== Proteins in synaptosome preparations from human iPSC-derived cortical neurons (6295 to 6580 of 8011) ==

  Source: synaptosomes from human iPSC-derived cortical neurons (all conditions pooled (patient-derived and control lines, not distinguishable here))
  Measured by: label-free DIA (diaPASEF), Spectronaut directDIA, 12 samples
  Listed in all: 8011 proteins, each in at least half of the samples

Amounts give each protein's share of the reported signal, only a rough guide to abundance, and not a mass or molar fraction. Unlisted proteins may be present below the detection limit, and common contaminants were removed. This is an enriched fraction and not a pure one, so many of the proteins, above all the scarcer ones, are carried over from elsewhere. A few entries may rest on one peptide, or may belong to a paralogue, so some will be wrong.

{"Gene": "PDS5B", "Abundance (ppm)": 20, "Usual location": "nucleus"}
{"Gene": "EIF2AK3", "Abundance (ppm)": 20, "Usual location": "endoplasmic reticulum"}
{"Gene": "TLNRD1", "Abundance (ppm)": 20, "Usual location": ""}
{"Gene": "EEIG2", "Abundance (ppm)": 20, "Usual location": ""}
{"Gene": "LIAS", "Abundance (ppm)": 20, "Usual location": "mitochondrion"}
{"Gene": "ACAP2", "Abundance (ppm)": 20, "Usual location": "cell membrane and endosome membrane"}
{"Gene": "UBIAD1", "Abundance (ppm)": 20, "Usual location": "endoplasmic reticulum and Golgi"}
{"Gene": "IFT57", "Abundance (ppm)": 20, "Usual location": "cell projection and cilium"}
{"Gene": "TRIM56", "Abundance (ppm)": 20, "Usual location": "cytoplasm"}
{"Gene": "DKK3", "Abundance (ppm)": 20, "Usual location": "secreted"}
{"Gene": "ALPL", "Abundance (ppm)": 20, "Usual location": "cell membrane and extracellular vesicle membrane"}
{"Gene": "UBAP1", "Abundance (ppm)": 20, "Usual location": "cytoplasm and cytosol"}
{"Gene": "BAG1", "Abundance (ppm)": 20, "Usual location": "nucleus and cytoplasm"}
{"Gene": "VEZF1", "Abundance (ppm)": 20, "Usual location": "nucleus"}
{"Gene": "CLMP", "Abundance (ppm)": 20, "Usual location": "cell junction and tight junction"}
{"Gene": "MEN1", "Abundance (ppm)": 20, "Usual location": "nucleus"}
{"Gene": "SOX4", "Abundance (ppm)": 20, "Usual location": "nucleus"}
{"Gene": "TMEM168", "Abundance (ppm)": 20, "Usual location": "nucleus"}
{"Gene": "SPEG", "Abundance (ppm)": 20, "Usual location": "nucleus"}
{"Gene": "SAMD4A", "Abundance (ppm)": 20, "Usual location": "cytoplasm and cell projection"}
{"Gene": "HSD11B1L", "Abundance (ppm)": 20, "Usual location": "secreted"}
{"Gene": "ERGIC2", "Abundance (ppm)": 20, "Usual location": "endoplasmic reticulum and Golgi"}
{"Gene": "ATP13A3", "Abundance (ppm)": 20, "Usual location": "recycling endosome membrane and early endosome membrane"}
{"Gene": "KCND3", "Abundance (ppm)": 20, "Usual location": "cell membrane and sarcolemma"}
{"Gene": "MAEA", "Abundance (ppm)": 20, "Usual location": "cytoplasm and nucleus"}
{"Gene": "MSRA", "Abundance (ppm)": 20, "Usual location": "mitochondrion and cytoplasm"}
{"Gene": "IRS2", "Abundance (ppm)": 20, "Usual location": "cytoplasm and cytosol"}
{"Gene": "CPEB3", "Abundance (ppm)": 20, "Usual location": "cytoplasm and nucleus"}
{"Gene": "SFT2D2", "Abundance (ppm)": 20, "Usual location": "membrane"}
{"Gene": "PROM1", "Abundance (ppm)": 20, "Usual location": "apical cell membrane and cell projection"}
{"Gene": "N4BP2", "Abundance (ppm)": 20, "Usual location": "cytoplasm"}
{"Gene": "PEMT", "Abundance (ppm)": 20, "Usual location": "endoplasmic reticulum and mitochondrion"}
{"Gene": "SLC9A1", "Abundance (ppm)": 20, "Usual location": "cell membrane and basolateral cell membrane"}
{"Gene": "MTG2", "Abundance (ppm)": 20, "Usual location": "mitochondrion"}
{"Gene": "PEDS1", "Abundance (ppm)": 20, "Usual location": "endoplasmic reticulum"}
{"Gene": "PTRH1", "Abundance (ppm)": 20, "Usual location": ""}
{"Gene": "MON1A", "Abundance (ppm)": 20, "Usual location": ""}
{"Gene": "TRMT6", "Abundance (ppm)": 20, "Usual location": "nucleus"}
{"Gene": "ZNF593", "Abundance (ppm)": 20, "Usual location": "nucleus and nucleolus"}
{"Gene": "ZNF431", "Abundance (ppm)": 20, "Usual location": "nucleus"}
{"Gene": "NPTX1", "Abundance (ppm)": 20, "Usual location": "secreted and cytoplasmic vesicle"}
{"Gene": "LEPROTL1", "Abundance (ppm)": 20, "Usual location": "membrane"}
{"Gene": "LIG1", "Abundance (ppm)": 20, "Usual location": "nucleus"}
{"Gene": "TTI2", "Abundance (ppm)": 20, "Usual location": ""}
{"Gene": "NUDT15", "Abundance (ppm)": 20, "Usual location": ""}
{"Gene": "YPEL5", "Abundance (ppm)": 20, "Usual location": "nucleus and cytoplasm"}
{"Gene": "PRMT9", "Abundance (ppm)": 20, "Usual location": "cytoplasm"}
{"Gene": "EED", "Abundance (ppm)": 20, "Usual location": "nucleus and chromosome"}
{"Gene": "NFATC2IP", "Abundance (ppm)": 20, "Usual location": "nucleus and cytoplasm"}
{"Gene": "POLR3C", "Abundance (ppm)": 20, "Usual location": "nucleus"}
{"Gene": "KIF13B", "Abundance (ppm)": 20, "Usual location": "cytoplasm and cytoskeleton"}
{"Gene": "CCNL2", "Abundance (ppm)": 20, "Usual location": "nucleus and nucleoplasm"}
{"Gene": "SAP130", "Abundance (ppm)": 20, "Usual location": "nucleus"}
{"Gene": "XRCC4", "Abundance (ppm)": 20, "Usual location": "nucleus and chromosome"}
{"Gene": "KLHL7", "Abundance (ppm)": 20, "Usual location": "nucleus and cytoplasm"}
{"Gene": "PEX1", "Abundance (ppm)": 20, "Usual location": "cytoplasm and cytosol"}
{"Gene": "FBXL15", "Abundance (ppm)": 20, "Usual location": "cytoplasm"}
{"Gene": "GPNMB", "Abundance (ppm)": 20, "Usual location": "cell membrane and melanosome membrane"}
{"Gene": "CAAP1", "Abundance (ppm)": 20, "Usual location": ""}
{"Gene": "ZNF316", "Abundance (ppm)": 20, "Usual location": "nucleus"}
{"Gene": "PAOX", "Abundance (ppm)": 20, "Usual location": "peroxisome and cytoplasm"}
{"Gene": "NUDT8", "Abundance (ppm)": 20, "Usual location": "mitochondrion"}
{"Gene": "NCKIPSD", "Abundance (ppm)": 20, "Usual location": "nucleus"}
{"Gene": "RBM28", "Abundance (ppm)": 20, "Usual location": "nucleus and nucleolus"}
{"Gene": "PHLPP1", "Abundance (ppm)": 20, "Usual location": "cytoplasm and membrane"}
{"Gene": "ATG2A", "Abundance (ppm)": 20, "Usual location": "preautophagosomal structure membrane and lipid droplet"}
{"Gene": "CHRM4", "Abundance (ppm)": 20, "Usual location": "cell membrane and postsynaptic cell membrane"}
{"Gene": "JAG2", "Abundance (ppm)": 20, "Usual location": "membrane"}
{"Gene": "SLC25A14", "Abundance (ppm)": 20, "Usual location": "mitochondrion"}
{"Gene": "PTPRK", "Abundance (ppm)": 20, "Usual location": "cell junction and adherens junction"}
{"Gene": "TMEM62", "Abundance (ppm)": 19, "Usual location": "membrane"}
{"Gene": "LIFR", "Abundance (ppm)": 19, "Usual location": "cell membrane and secreted"}
{"Gene": "REEP3", "Abundance (ppm)": 19, "Usual location": "endoplasmic reticulum"}
{"Gene": "ERBB2", "Abundance (ppm)": 19, "Usual location": "cell membrane and cell projection"}
{"Gene": "NOL11", "Abundance (ppm)": 19, "Usual location": "nucleus and nucleolus"}
{"Gene": "B4GALNT4", "Abundance (ppm)": 19, "Usual location": "Golgi"}
{"Gene": "SGSM2", "Abundance (ppm)": 19, "Usual location": "cytoplasm and melanosome"}
{"Gene": "SMAP", "Abundance (ppm)": 19, "Usual location": ""}
{"Gene": "MFSD9", "Abundance (ppm)": 19, "Usual location": "membrane"}
{"Gene": "SDCCAG8", "Abundance (ppm)": 19, "Usual location": "cytoplasm and cytoskeleton"}
{"Gene": "PMM2", "Abundance (ppm)": 19, "Usual location": "cytoplasm"}
{"Gene": "SNX29", "Abundance (ppm)": 19, "Usual location": ""}
{"Gene": "DNAH17", "Abundance (ppm)": 19, "Usual location": "cytoplasm and cytoskeleton"}
{"Gene": "KLHL5", "Abundance (ppm)": 19, "Usual location": "cytoplasm and cytoskeleton"}
{"Gene": "CCNL1", "Abundance (ppm)": 19, "Usual location": "nucleus and nucleoplasm"}
{"Gene": "DTX4", "Abundance (ppm)": 19, "Usual location": "cytoplasm"}
{"Gene": "TMEM131L", "Abundance (ppm)": 19, "Usual location": "cell membrane and cytoplasm"}
{"Gene": "TRIM13", "Abundance (ppm)": 19, "Usual location": "endoplasmic reticulum"}
{"Gene": "PEX10", "Abundance (ppm)": 19, "Usual location": "peroxisome"}
{"Gene": "ACTR5", "Abundance (ppm)": 19, "Usual location": "nucleus and cytoplasm"}
{"Gene": "PI4KB", "Abundance (ppm)": 19, "Usual location": "endomembrane system and mitochondrion"}
{"Gene": "CMTR1", "Abundance (ppm)": 19, "Usual location": "nucleus"}
{"Gene": "PEX26", "Abundance (ppm)": 19, "Usual location": "peroxisome"}
{"Gene": "ARL4C", "Abundance (ppm)": 19, "Usual location": "cell projection and filopodium"}
{"Gene": "KCNB2", "Abundance (ppm)": 19, "Usual location": "cell membrane and perikaryon"}
{"Gene": "SLC25A42", "Abundance (ppm)": 19, "Usual location": "mitochondrion"}
{"Gene": "TDRP", "Abundance (ppm)": 19, "Usual location": "nucleus and cytoplasm"}
{"Gene": "CWC22", "Abundance (ppm)": 19, "Usual location": "nucleus"}
{"Gene": "B3GALT6", "Abundance (ppm)": 19, "Usual location": "Golgi"}
{"Gene": "WDR19", "Abundance (ppm)": 19, "Usual location": "cell projection and cilium"}
{"Gene": "TBC1D1", "Abundance (ppm)": 19, "Usual location": "nucleus"}
{"Gene": "AFG1L", "Abundance (ppm)": 19, "Usual location": "mitochondrion"}
{"Gene": "FAM219B", "Abundance (ppm)": 19, "Usual location": ""}
{"Gene": "RC3H2", "Abundance (ppm)": 19, "Usual location": "cytoplasm and p-body"}
{"Gene": "RACGAP1", "Abundance (ppm)": 19, "Usual location": "nucleus and cytoplasm"}
{"Gene": "ABHD17B", "Abundance (ppm)": 19, "Usual location": "cell membrane and recycling endosome membrane"}
{"Gene": "SLC33A1", "Abundance (ppm)": 19, "Usual location": "endoplasmic reticulum"}
{"Gene": "LRRTM2", "Abundance (ppm)": 19, "Usual location": "cell membrane and postsynaptic cell membrane"}
{"Gene": "CEP131", "Abundance (ppm)": 19, "Usual location": "cytoplasm and cytoskeleton"}
{"Gene": "TNRC6B", "Abundance (ppm)": 19, "Usual location": "cytoplasm and p-body"}
{"Gene": "PTDSS1", "Abundance (ppm)": 19, "Usual location": "endoplasmic reticulum"}
{"Gene": "INPPL1", "Abundance (ppm)": 19, "Usual location": "cytoplasm and cytosol"}
{"Gene": "PKP1", "Abundance (ppm)": 19, "Usual location": "cell junction and desmosome"}
{"Gene": "ACTN2", "Abundance (ppm)": 19, "Usual location": "cytoplasm and myofibril"}
{"Gene": "ZNF574", "Abundance (ppm)": 19, "Usual location": "nucleus"}
{"Gene": "CACNG4", "Abundance (ppm)": 19, "Usual location": "cell membrane"}
{"Gene": "SETD1B", "Abundance (ppm)": 19, "Usual location": "nucleus and chromosome"}
{"Gene": "HSCB", "Abundance (ppm)": 19, "Usual location": "cytoplasm and mitochondrion"}
{"Gene": "WDCP", "Abundance (ppm)": 19, "Usual location": ""}
{"Gene": "CRLF3", "Abundance (ppm)": 19, "Usual location": "cytoplasm"}
{"Gene": "BIRC6", "Abundance (ppm)": 19, "Usual location": "Golgi and endosome"}
{"Gene": "CKS1B", "Abundance (ppm)": 19, "Usual location": ""}
{"Gene": "OCLN", "Abundance (ppm)": 19, "Usual location": "cell membrane and cell junction"}
{"Gene": "PLCD3", "Abundance (ppm)": 19, "Usual location": "membrane and cytoplasm"}
{"Gene": "FCSK", "Abundance (ppm)": 19, "Usual location": ""}
{"Gene": "NOL4L", "Abundance (ppm)": 19, "Usual location": ""}
{"Gene": "TNNI3K", "Abundance (ppm)": 19, "Usual location": "nucleus and cytoplasm"}
{"Gene": "SMARCD3", "Abundance (ppm)": 19, "Usual location": "nucleus"}
{"Gene": "B4GALT7", "Abundance (ppm)": 19, "Usual location": "Golgi"}
{"Gene": "SLC18B1", "Abundance (ppm)": 19, "Usual location": "cytoplasmic vesicle and secretory vesicle membrane"}
{"Gene": "TXNDC15", "Abundance (ppm)": 19, "Usual location": "cell projection and cilium membrane"}
{"Gene": "STOML1", "Abundance (ppm)": 19, "Usual location": "membrane and late endosome membrane"}
{"Gene": "DMAP1", "Abundance (ppm)": 19, "Usual location": "nucleus and cytoplasm"}
{"Gene": "USP33", "Abundance (ppm)": 19, "Usual location": "cytoplasm and perinuclear region"}
{"Gene": "TMEM59L", "Abundance (ppm)": 19, "Usual location": "Golgi"}
{"Gene": "BRD8", "Abundance (ppm)": 19, "Usual location": "nucleus"}
{"Gene": "SCML2", "Abundance (ppm)": 19, "Usual location": "nucleus"}
{"Gene": "CEP89", "Abundance (ppm)": 19, "Usual location": "cytoplasm and cytosol"}
{"Gene": "LRRC41", "Abundance (ppm)": 19, "Usual location": ""}
{"Gene": "ZBED1", "Abundance (ppm)": 19, "Usual location": "nucleus and pml body"}
{"Gene": "SLC45A1", "Abundance (ppm)": 19, "Usual location": "membrane"}
{"Gene": "HCN3", "Abundance (ppm)": 19, "Usual location": "cell membrane"}
{"Gene": "RCC1", "Abundance (ppm)": 19, "Usual location": "nucleus and chromosome"}
{"Gene": "NSRP1", "Abundance (ppm)": 19, "Usual location": "nucleus"}
{"Gene": "MUL1", "Abundance (ppm)": 19, "Usual location": "mitochondrion and peroxisome"}
{"Gene": "CPLX2", "Abundance (ppm)": 19, "Usual location": "cytoplasm and cytosol"}
{"Gene": "UEVLD", "Abundance (ppm)": 19, "Usual location": ""}
{"Gene": "PLCB4", "Abundance (ppm)": 19, "Usual location": "cell membrane"}
{"Gene": "POLD1", "Abundance (ppm)": 19, "Usual location": "nucleus"}
{"Gene": "TRMT61A", "Abundance (ppm)": 19, "Usual location": "nucleus"}
{"Gene": "FAR1", "Abundance (ppm)": 19, "Usual location": "peroxisome"}
{"Gene": "ARL14EP", "Abundance (ppm)": 19, "Usual location": "cytoplasm"}
{"Gene": "SDC2", "Abundance (ppm)": 19, "Usual location": "membrane"}
{"Gene": "PPP1R14B", "Abundance (ppm)": 19, "Usual location": "cytoplasm"}
{"Gene": "SMN1", "Abundance (ppm)": 19, "Usual location": "nucleus and gem"}
{"Gene": "TUBGCP5", "Abundance (ppm)": 19, "Usual location": "cytoplasm and cytoskeleton"}
{"Gene": "LPCAT4", "Abundance (ppm)": 19, "Usual location": "endoplasmic reticulum"}
{"Gene": "STON1", "Abundance (ppm)": 19, "Usual location": "cytoplasm and membrane"}
{"Gene": "PPFIBP2", "Abundance (ppm)": 19, "Usual location": ""}
{"Gene": "KLHL3", "Abundance (ppm)": 19, "Usual location": "cytoplasm and cytosol"}
{"Gene": "NCKAP5L", "Abundance (ppm)": 19, "Usual location": "cytoplasm and cytoskeleton"}
{"Gene": "NAA80", "Abundance (ppm)": 19, "Usual location": "cytoplasm and cytosol"}
{"Gene": "RXRG", "Abundance (ppm)": 19, "Usual location": "nucleus and cytoplasm"}
{"Gene": "ANAPC15", "Abundance (ppm)": 19, "Usual location": ""}
{"Gene": "RLIG1", "Abundance (ppm)": 19, "Usual location": ""}
{"Gene": "STK10", "Abundance (ppm)": 19, "Usual location": "cell membrane"}
{"Gene": "ANKZF1", "Abundance (ppm)": 19, "Usual location": "cytoplasm"}
{"Gene": "LSM11", "Abundance (ppm)": 19, "Usual location": "nucleus"}
{"Gene": "RAB3IP", "Abundance (ppm)": 19, "Usual location": "cytoplasm and nucleus"}
{"Gene": "SERAC1", "Abundance (ppm)": 18, "Usual location": "mitochondrion and endoplasmic reticulum"}
{"Gene": "MAP9", "Abundance (ppm)": 18, "Usual location": "cytoplasm and cytoskeleton"}
{"Gene": "NBN", "Abundance (ppm)": 18, "Usual location": "nucleus and chromosome"}
{"Gene": "EPCAM", "Abundance (ppm)": 18, "Usual location": "lateral cell membrane and cell junction"}
{"Gene": "SMIM8", "Abundance (ppm)": 18, "Usual location": "membrane"}
{"Gene": "MEPCE", "Abundance (ppm)": 18, "Usual location": "nucleus"}
{"Gene": "EHMT1", "Abundance (ppm)": 18, "Usual location": "nucleus and chromosome"}
{"Gene": "MINDY2", "Abundance (ppm)": 18, "Usual location": ""}
{"Gene": "MAP2K3", "Abundance (ppm)": 18, "Usual location": ""}
{"Gene": "SETD7", "Abundance (ppm)": 18, "Usual location": "nucleus and chromosome"}
{"Gene": "YIPF6", "Abundance (ppm)": 18, "Usual location": "Golgi"}
{"Gene": "CD2AP", "Abundance (ppm)": 18, "Usual location": "cytoplasm and cytoskeleton"}
{"Gene": "ANK1", "Abundance (ppm)": 18, "Usual location": "cytoplasm and cytoskeleton"}
{"Gene": "DGAT1", "Abundance (ppm)": 18, "Usual location": "endoplasmic reticulum"}
{"Gene": "USP31", "Abundance (ppm)": 18, "Usual location": ""}
{"Gene": "ULBP2", "Abundance (ppm)": 18, "Usual location": "cell membrane and endoplasmic reticulum"}
{"Gene": "NDOR1", "Abundance (ppm)": 18, "Usual location": "cytoplasm and perinuclear region"}
{"Gene": "PLEKHG2", "Abundance (ppm)": 18, "Usual location": ""}
{"Gene": "RRN3", "Abundance (ppm)": 18, "Usual location": "nucleus and nucleolus"}
{"Gene": "PSMG2", "Abundance (ppm)": 18, "Usual location": "nucleus"}
{"Gene": "SP8", "Abundance (ppm)": 18, "Usual location": "nucleus"}
{"Gene": "TTBK1", "Abundance (ppm)": 18, "Usual location": "cytoplasm"}
{"Gene": "HECW2", "Abundance (ppm)": 18, "Usual location": "cytoplasm and cytoskeleton"}
{"Gene": "TATDN3", "Abundance (ppm)": 18, "Usual location": "nucleus"}
{"Gene": "CCDC102A", "Abundance (ppm)": 18, "Usual location": ""}
{"Gene": "RCBTB2", "Abundance (ppm)": 18, "Usual location": "cytoplasmic vesicle and secretory vesicle"}
{"Gene": "DNMT1", "Abundance (ppm)": 18, "Usual location": "nucleus"}
{"Gene": "MTARC1", "Abundance (ppm)": 18, "Usual location": "mitochondrion and membrane"}
{"Gene": "LIPT2", "Abundance (ppm)": 18, "Usual location": "mitochondrion"}
{"Gene": "BCL2", "Abundance (ppm)": 18, "Usual location": "mitochondrion and nucleus"}
{"Gene": "AIRIM", "Abundance (ppm)": 18, "Usual location": "nucleus and cytoplasm"}
{"Gene": "SLU7", "Abundance (ppm)": 18, "Usual location": "nucleus and cytoplasm"}
{"Gene": "DSG2", "Abundance (ppm)": 18, "Usual location": "cell membrane and cell junction"}
{"Gene": "FLVCR1", "Abundance (ppm)": 18, "Usual location": "cell membrane and mitochondrion"}
{"Gene": "POGZ", "Abundance (ppm)": 18, "Usual location": "nucleus and chromosome"}
{"Gene": "RBM19", "Abundance (ppm)": 18, "Usual location": "nucleus and nucleolus"}
{"Gene": "GRIN1", "Abundance (ppm)": 18, "Usual location": "cell membrane and postsynaptic cell membrane"}
{"Gene": "CACNA1E", "Abundance (ppm)": 18, "Usual location": "membrane"}
{"Gene": "DIPK2A", "Abundance (ppm)": 18, "Usual location": "cytoplasmic vesicle and copi-coated vesicle"}
{"Gene": "ELOF1", "Abundance (ppm)": 18, "Usual location": "nucleus and chromosome"}
{"Gene": "TRMU", "Abundance (ppm)": 18, "Usual location": "mitochondrion"}
{"Gene": "SLC1A1", "Abundance (ppm)": 18, "Usual location": "cell membrane and apical cell membrane"}
{"Gene": "CALCOCO1", "Abundance (ppm)": 18, "Usual location": "cytoplasm and nucleus"}
{"Gene": "PCDHA4", "Abundance (ppm)": 18, "Usual location": "cell membrane"}
{"Gene": "PHACTR2", "Abundance (ppm)": 18, "Usual location": "membrane"}
{"Gene": "CASP6", "Abundance (ppm)": 18, "Usual location": "cytoplasm and nucleus"}
{"Gene": "MATN2", "Abundance (ppm)": 18, "Usual location": "secreted"}
{"Gene": "INTS3", "Abundance (ppm)": 18, "Usual location": "nucleus and cytoplasm"}
{"Gene": "MAPK12", "Abundance (ppm)": 18, "Usual location": "cytoplasm and nucleus"}
{"Gene": "SLC43A2", "Abundance (ppm)": 18, "Usual location": "cell membrane and basolateral cell membrane"}
{"Gene": "HERC2", "Abundance (ppm)": 18, "Usual location": "cytoplasm and cytoskeleton"}
{"Gene": "PUS7", "Abundance (ppm)": 18, "Usual location": "nucleus"}
{"Gene": "SNX19", "Abundance (ppm)": 18, "Usual location": "early endosome membrane and cytoplasmic vesicle membrane"}
{"Gene": "AJM1", "Abundance (ppm)": 18, "Usual location": "apical cell membrane and cell projection"}
{"Gene": "TGS1", "Abundance (ppm)": 18, "Usual location": "cytoplasm and nucleus"}
{"Gene": "MAP3K4", "Abundance (ppm)": 18, "Usual location": "cytoplasm and perinuclear region"}
{"Gene": "APC2", "Abundance (ppm)": 18, "Usual location": "cytoplasm and cytoskeleton"}
{"Gene": "PCDH8", "Abundance (ppm)": 18, "Usual location": "cell membrane and cell projection"}
{"Gene": "METAP1D", "Abundance (ppm)": 18, "Usual location": "mitochondrion"}
{"Gene": "IMP3", "Abundance (ppm)": 18, "Usual location": "nucleus and nucleolus"}
{"Gene": "LIX1", "Abundance (ppm)": 18, "Usual location": ""}
{"Gene": "TRIP11", "Abundance (ppm)": 18, "Usual location": "Golgi and cytoplasm"}
{"Gene": "SP3", "Abundance (ppm)": 18, "Usual location": "nucleus and pml body"}
{"Gene": "URM1", "Abundance (ppm)": 18, "Usual location": "cytoplasm"}
{"Gene": "POLR1C", "Abundance (ppm)": 18, "Usual location": "nucleus and nucleolus"}
{"Gene": "ZC3H12C", "Abundance (ppm)": 18, "Usual location": ""}
{"Gene": "ADRA2A", "Abundance (ppm)": 18, "Usual location": "cell membrane"}
{"Gene": "MTFR1", "Abundance (ppm)": 18, "Usual location": "mitochondrion"}
{"Gene": "BOD1L1", "Abundance (ppm)": 18, "Usual location": "chromosome"}
{"Gene": "IFT172", "Abundance (ppm)": 18, "Usual location": "cell projection and cilium"}
{"Gene": "FBXO7", "Abundance (ppm)": 18, "Usual location": "cytoplasm and nucleus"}
{"Gene": "BYSL", "Abundance (ppm)": 18, "Usual location": "cytoplasm and nucleus"}
{"Gene": "NPRL2", "Abundance (ppm)": 18, "Usual location": "lysosome"}
{"Gene": "RNGTT", "Abundance (ppm)": 18, "Usual location": "nucleus"}
{"Gene": "TRIM9", "Abundance (ppm)": 18, "Usual location": "cytoplasm and cell projection"}
{"Gene": "PIGQ", "Abundance (ppm)": 18, "Usual location": "membrane"}
{"Gene": "ZNF608", "Abundance (ppm)": 18, "Usual location": ""}
{"Gene": "DDX18", "Abundance (ppm)": 18, "Usual location": "nucleus and nucleolus"}
{"Gene": "CPEB2", "Abundance (ppm)": 18, "Usual location": "cytoplasm"}
{"Gene": "TAF6L", "Abundance (ppm)": 18, "Usual location": "nucleus"}
{"Gene": "RNF149", "Abundance (ppm)": 18, "Usual location": "membrane"}
{"Gene": "NEURL4", "Abundance (ppm)": 18, "Usual location": "cytoplasm and cytoskeleton"}
{"Gene": "SUMF1", "Abundance (ppm)": 18, "Usual location": "endoplasmic reticulum"}
{"Gene": "CNTN4", "Abundance (ppm)": 18, "Usual location": "cell membrane and secreted"}
{"Gene": "RIMKLA", "Abundance (ppm)": 18, "Usual location": "cytoplasm"}
{"Gene": "SMUG1", "Abundance (ppm)": 18, "Usual location": "nucleus"}
{"Gene": "GRIP2", "Abundance (ppm)": 18, "Usual location": "cytoplasm and membrane"}
{"Gene": "ZHX3", "Abundance (ppm)": 18, "Usual location": "nucleus"}
{"Gene": "IFT122", "Abundance (ppm)": 18, "Usual location": "cell projection and cilium"}
{"Gene": "PHF10", "Abundance (ppm)": 18, "Usual location": "nucleus"}
{"Gene": "AAR2", "Abundance (ppm)": 18, "Usual location": ""}
{"Gene": "OGFOD3", "Abundance (ppm)": 18, "Usual location": "membrane"}
{"Gene": "TMEM129", "Abundance (ppm)": 18, "Usual location": "endoplasmic reticulum"}
{"Gene": "PROS1", "Abundance (ppm)": 18, "Usual location": "secreted"}
{"Gene": "CTU1", "Abundance (ppm)": 18, "Usual location": "cytoplasm"}
{"Gene": "POLR3D", "Abundance (ppm)": 18, "Usual location": "nucleus"}
{"Gene": "FBXO22", "Abundance (ppm)": 18, "Usual location": "cytoplasm and nucleus"}
{"Gene": "THSD4", "Abundance (ppm)": 18, "Usual location": "secreted and extracellular space"}
{"Gene": "IGSF9", "Abundance (ppm)": 18, "Usual location": "cell membrane and synapse"}
{"Gene": "FNDC3B", "Abundance (ppm)": 18, "Usual location": "membrane"}
{"Gene": "CEP55", "Abundance (ppm)": 18, "Usual location": "cytoplasm and cytoskeleton"}
{"Gene": "SORCS2", "Abundance (ppm)": 18, "Usual location": "cell membrane and cell projection"}
{"Gene": "SNAP23", "Abundance (ppm)": 18, "Usual location": "cell membrane and synapse"}
{"Gene": "CINP", "Abundance (ppm)": 18, "Usual location": "nucleus"}
{"Gene": "CEP112", "Abundance (ppm)": 18, "Usual location": "cytoplasm and cytoskeleton"}
{"Gene": "CHPF", "Abundance (ppm)": 18, "Usual location": "Golgi and cytoplasm"}
{"Gene": "ELP6", "Abundance (ppm)": 18, "Usual location": "cytoplasm and nucleus"}
{"Gene": "TMEM147", "Abundance (ppm)": 18, "Usual location": "endoplasmic reticulum and nucleus"}
{"Gene": "SLTM", "Abundance (ppm)": 18, "Usual location": "nucleus"}
{"Gene": "INTS9", "Abundance (ppm)": 18, "Usual location": "nucleus and cytoplasm"}
{"Gene": "STAG1", "Abundance (ppm)": 18, "Usual location": "nucleus and chromosome"}
{"Gene": "SARG", "Abundance (ppm)": 18, "Usual location": "cytoplasm"}
{"Gene": "KIF11", "Abundance (ppm)": 18, "Usual location": "cytoplasm and cytoskeleton"}
{"Gene": "SELENOK", "Abundance (ppm)": 18, "Usual location": "endoplasmic reticulum and cell membrane"}
{"Gene": "PGGT1B", "Abundance (ppm)": 18, "Usual location": ""}
{"Gene": "CACNB2", "Abundance (ppm)": 18, "Usual location": "cell membrane and sarcolemma"}
{"Gene": "SDHAF2", "Abundance (ppm)": 18, "Usual location": "mitochondrion"}